Title: TG 18:1_40:4

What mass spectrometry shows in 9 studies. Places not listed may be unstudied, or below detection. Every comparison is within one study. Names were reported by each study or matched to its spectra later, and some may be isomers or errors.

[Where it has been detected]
* blood plasma (Homo sapiens)	2 studies
* liver (Mus musculus)	2 studies
* blood serum (Homo sapiens)	1 study
* MCF-7 cells (Homo sapiens)	1 study
* T-47D cells (Homo sapiens)	1 study
* A549 cells (Homo sapiens)	1 study
* bone marrow-derived macrophages (Mus musculus)	1 study
* liver tumor (Mus musculus)	1 study

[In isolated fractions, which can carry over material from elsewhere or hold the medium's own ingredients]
* SH-SY5Y cells, endolysosomes (Homo sapiens)	1 study

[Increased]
* doxycycline vs no doxycycline, luciferase construct [human A549 lung cancer cells with doxycycline-inducible NRF2 shRNA and rescue construct]: 1.6-fold (n=4)
* acetylated LDL preload vs untreated [bone marrow-derived macrophages from male C57BL/6J mice]: 8.6-fold (n=4)
* TLR3 ligand (48 h) vs untreated [bone marrow-derived macrophages from male C57BL/6J mice]: 26-fold (n=4)
* TLR4 ligand (48 h) vs untreated [bone marrow-derived macrophages from male C57BL/6J mice]: 28-fold (n=4)
* TLR2 ligand (48 h) vs no ligand, both preloaded with acetylated LDL [bone marrow-derived macrophages from male C57BL/6J mice]: 1.8-fold (n=4); this study has 4 more such comparisons
* TLR3 ligand (24 h) vs untreated [bone marrow-derived macrophages differentiated in culture from C57BL/6J mice]: 11-fold (n=4)
* TLR4 ligand (24 h) vs untreated [bone marrow-derived macrophages differentiated in culture from C57BL/6J mice]: 6-fold (n=4)
* TLR3 ligand (48 h) vs untreated [bone marrow-derived macrophages differentiated in culture from C57BL/6J mice]: 29-fold (n=4)
* TLR4 ligand (48 h) vs untreated [bone marrow-derived macrophages differentiated in culture from C57BL/6J mice]: 12-fold (n=4)
* TLR7 ligand (48 h) vs untreated [bone marrow-derived macrophages differentiated in culture from C57BL/6J mice]: 2.1-fold (n=4)
* TLR3 ligand (48 h) vs untreated [bone marrow-derived macrophages from C57BL/6J mice]: 48-fold (n=4)
* TLR4 ligand (48 h) vs untreated [bone marrow-derived macrophages from C57BL/6J mice]: 11-fold (n=4)
* TLR7 ligand (48 h) vs untreated [bone marrow-derived macrophages from C57BL/6J mice]: 5.6-fold (n=4)
* TLR9 ligand (48 h) vs untreated [bone marrow-derived macrophages from C57BL/6J mice]: 2.3-fold (n=4)
* TLR4 ligand (48 h) vs untreated, in MyD88 knockout [bone marrow-derived macrophages from C57BL/6J mice]: 2.2-fold (n=4)
* interferon-gamma vs untreated [bone marrow-derived macrophages from C57BL/6J mice, wild-type]: 2.8-fold (n=4)
* TLR3 ligand vs untreated [bone marrow-derived macrophages from C57BL/6J mice, wild-type]: 21-fold (n=4)
* TLR4 ligand vs untreated [bone marrow-derived macrophages from C57BL/6J mice, wild-type]: 3.6-fold (n=4)
* TLR4 ligand plus interferon-gamma vs untreated [bone marrow-derived macrophages from C57BL/6J mice, wild-type]: 7.5-fold (n=4); this study has 2 more such comparisons
* high fat diet vs control diet, both PBS injected [liver of adult male C57BL/6N mice]: 8-fold (n=4)
* chronic 10% CCl4 vs olive oil control [liver of adult male mice]: 3.3-fold (n=6)
* giredestrant (7 days) vs DMSO [human MCF-7 breast cancer cells]: 1.9-fold (n=4)
* palbociclib (200 nM, 7 days) vs DMSO [human MCF-7 breast cancer cells]: 2-fold (n=4)
* giredestrant plus palbociclib (7 days) vs DMSO [human MCF-7 breast cancer cells]: 5.3-fold (n=4)

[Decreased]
* TLR2 ligand (48 h) vs untreated [bone marrow-derived macrophages from male C57BL/6J mice]: 2.1-fold (n=4)
* TLR2 ligand (48 h) vs untreated [bone marrow-derived macrophages differentiated in culture from C57BL/6J mice]: 1.5-fold (n=4)
* TLR4 ligand vs untreated, in IFNAR knockout cells [bone marrow-derived macrophages from C57BL/6J mice, IFNAR knockout]: 2-fold (n=4)